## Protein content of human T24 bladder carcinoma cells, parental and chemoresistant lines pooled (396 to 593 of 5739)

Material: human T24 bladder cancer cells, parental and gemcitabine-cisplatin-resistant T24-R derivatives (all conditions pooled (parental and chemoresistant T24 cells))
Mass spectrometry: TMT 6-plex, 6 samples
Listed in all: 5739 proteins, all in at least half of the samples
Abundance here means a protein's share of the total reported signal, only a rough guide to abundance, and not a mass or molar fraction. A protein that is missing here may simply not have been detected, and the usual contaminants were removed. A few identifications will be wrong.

396. PTGES3; 0.05%
397. RANBP1; 0.05%
398. PHGDH; 0.05%
399. STAT1; 0.05%
400. YWHAB; 0.05%
401. A0A109NGN6 (Proteasome subunit alpha type); 0.049%
402. SRP54; 0.049%
403. UBA2; 0.049%
404. PSMA4; 0.049%
405. USP7; 0.049%
406. DEK; 0.049%
407. PFAS; 0.049%
408. ACOT7; 0.049%
409. RPS11; 0.049%
410. PEBP1; 0.049%
411. GLG1; 0.049%
412. SLC3A2; 0.049%
413. COPB2; 0.048%
414. RCN1; 0.048%
415. SRRT; 0.048%
416. TNPO1; 0.048%
417. SDHA; 0.048%
418. DBN1; 0.048%
419. RPS13; 0.048%
420. A9UK01 (Rho GTPase activating protein); 0.048%
421. HEL-215; 0.048%
422. HEL-S-43; 0.048%
423. DDX27; 0.048%
424. TP53BP1; 0.048%
425. HSPA1B; 0.048%
426. NUDCD1; 0.048%
427. RPLP2; 0.048%
428. A0A140VJM0 (Testicular tissue protein Li 96); 0.048%
429. ADK; 0.047%
430. SRSF1; 0.047%
431. HMGCS1; 0.047%
432. Q53GZ5 (Ribonucleoside-diphosphate reductase); 0.047%
433. Q2TNB3 (Cell migration-inducing protein 22); 0.047%
434. B4DT15 (Zinc phosphodiesterase ELAC protein 2); 0.047%
435. AIFM1; 0.047%
436. GOLGA4; 0.047%
437. RPL23; 0.047%
438. YWHAH; 0.047%
439. A8K916 (AP complex subunit beta); 0.047%
440. E5KLM1 (Dynamin-like 120 kDa protein, mitochondrial); 0.047%
441. DDX17; 0.047%
442. NOP56; 0.046%
443. EIF3E; 0.046%
444. ITPR3; 0.046%
445. SFN; 0.046%
446. TNKS1BP1; 0.046%
447. KPNA2; 0.046%
448. UQCRC2; 0.046%
449. PRMT5; 0.046%
450. LCP1; 0.046%
451. EIF5; 0.046%
452. A0A140VJT8 (Ribonuclease inhibitor); 0.046%
453. PRPF6; 0.046%
454. PREP; 0.046%
455. SRP68; 0.046%
456. MTHFD1L; 0.046%
457. RTCB; 0.046%
458. MTDH; 0.046%
459. RSL1D1; 0.046%
460. NUP214; 0.045%
461. ITGA6; 0.045%
462. PSMD11; 0.045%
463. RUVBL1; 0.045%
464. CARS1; 0.045%
465. LASP1; 0.045%
466. GAPVD1; 0.045%
467. NQO1; 0.045%
468. DKC1; 0.045%
469. SEPTIN2; 0.045%
470. CTSD; 0.045%
471. HELLS; 0.045%
472. NCAPG; 0.045%
473. UBAP2L; 0.045%
474. ARHGAP29; 0.045%
475. TRIM25; 0.045%
476. EFHD2; 0.045%
477. B4DFL1 (Dihydrolipoyl dehydrogenase); 0.045%
478. USP10; 0.045%
479. THOC2; 0.045%
480. EXOSC10; 0.045%
481. SEC24C; 0.044%
482. GOLGA3; 0.044%
483. ETF1; 0.044%
484. PTPN1; 0.044%
485. ERP29; 0.044%
486. GFPT1; 0.044%
487. ERAP1; 0.044%
488. RPL12; 0.044%
489. CYB5R3; 0.044%
490. HNRNPH1; 0.044%
491. RAD50; 0.044%
492. YWHAG; 0.044%
493. CALM3; 0.044%
494. STRAP; 0.044%
495. CYCS; 0.044%
496. FLII; 0.043%
497. PSMA3; 0.043%
498. CUL4B; 0.043%
499. CAPG; 0.043%
500. HSPB1; 0.043%
501. DHX30; 0.043%
502. RPN2; 0.043%
503. LRRC59; 0.043%
504. HNRNPH3; 0.043%
505. GLRX3; 0.043%
506. IFI16; 0.043%
507. PHB2; 0.043%
508. KIF4A; 0.043%
509. OGDH; 0.043%
510. ACAT1; 0.043%
511. AFG3L2; 0.043%
512. HPRT1; 0.042%
513. SUCLG2; 0.042%
514. H1-5; 0.042%
515. GTPBP4; 0.042%
516. RPL13; 0.042%
517. AHSA1; 0.042%
518. FAM120A; 0.042%
519. UNC45A; 0.042%
520. CTPS1; 0.042%
521. PFKM; 0.042%
522. PSMC4; 0.042%
523. A8K6K2 (cDNA FLJ75877, highly similar to Homo sapiens 5'-nucleotidase, cytosolic II (NT5C2), mRNA); 0.042%
524. Q8N7G1 (Purine nucleoside phosphorylase); 0.042%
525. NAT10; 0.042%
526. CHORDC1; 0.042%
527. MSH2; 0.042%
528. RPS10; 0.042%
529. TCERG1; 0.042%
530. HERC4; 0.042%
531. PSMC6; 0.042%
532. PCBP1; 0.041%
533. PPM1G; 0.041%
534. UTRN; 0.041%
535. HSD17B12; 0.041%
536. WASHC5; 0.041%
537. EIF5A; 0.041%
538. HECTD1; 0.041%
539. IARS2; 0.041%
540. ATP6V1C1; 0.041%
541. PSMA7; 0.041%
542. FTSJ3; 0.041%
543. SERPINB8; 0.041%
544. PNPT1; 0.041%
545. PPP6R3; 0.041%
546. A0A384MDR8 (Pyruvate dehydrogenase E1 component subunit beta); 0.041%
547. Q59EP1 (Annexin); 0.041%
548. PARP4; 0.041%
549. PAK2; 0.041%
550. B2R659 (cDNA, FLJ92803, highly similar to Homo sapiens hydroxysteroid (17-beta) dehydrogenase 4 (HSD17B4), mRNA); 0.041%
551. PPP1R12A; 0.041%
552. EIF3H; 0.041%
553. TMPO; 0.04%
554. DDX6; 0.04%
555. SHMT1; 0.04%
556. CDC37; 0.04%
557. EIF4A3; 0.04%
558. POLR2A; 0.04%
559. PMPCA; 0.04%
560. IPO9; 0.04%
561. MMS19; 0.04%
562. SMARCA1; 0.04%
563. CDK1; 0.04%
564. RPL11; 0.04%
565. B4DH07 (Presequence protease, mitochondrial); 0.04%
566. NFKB2; 0.04%
567. CNN3; 0.04%
568. A0A384N6A4 (10 kDa heat shock protein, mitochondrial); 0.04%
569. RAD23B; 0.04%
570. PAPSS2; 0.04%
571. B4E1E2 (Hepatocyte growth factor-regulated tyrosine kinase substrate); 0.04%
572. OSBP; 0.04%
573. HSD17B10; 0.04%
574. PDS5A; 0.04%
575. L1CAM; 0.04%
576. SEC23A; 0.04%
577. SLC25A24; 0.04%
578. PGM1; 0.04%
579. SCRN1; 0.04%
580. Q53FF5 (NSFL1 cofactor p47); 0.04%
581. DDX23; 0.04%
582. FBL; 0.04%
583. OXCT1; 0.04%
584. ALCAM; 0.04%
585. NOLC1; 0.04%
586. AP2M1; 0.04%
587. RPS16; 0.04%
588. DIS3; 0.039%
589. SAE1; 0.039%
590. DHX36; 0.039%
591. AGPS; 0.039%
592. RPL18; 0.039%
593. DDX18; 0.039%